## Drosophila melanogaster Branched-chain-amino-acid aminotransferase (Dmel\CG1673) [Q9VYD5]

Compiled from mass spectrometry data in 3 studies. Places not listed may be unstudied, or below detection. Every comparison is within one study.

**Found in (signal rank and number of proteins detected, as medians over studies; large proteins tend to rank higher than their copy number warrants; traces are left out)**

* head — no. 3600 of 5800 (2 studies, 3000 to 4300)

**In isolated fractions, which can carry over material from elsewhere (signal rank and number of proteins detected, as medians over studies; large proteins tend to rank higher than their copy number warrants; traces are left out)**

* L2-4 cells, membranes — no. 330 of 3900 (1 study)
* L2-4 cells, soluble nuclear extract — no. 620 of 3800 (1 study)
* L2-4 cells, chromatin — no. 700 of 3400 (1 study)
* L2-4 cells, cytoplasm — no. 860 of 3300 (1 study)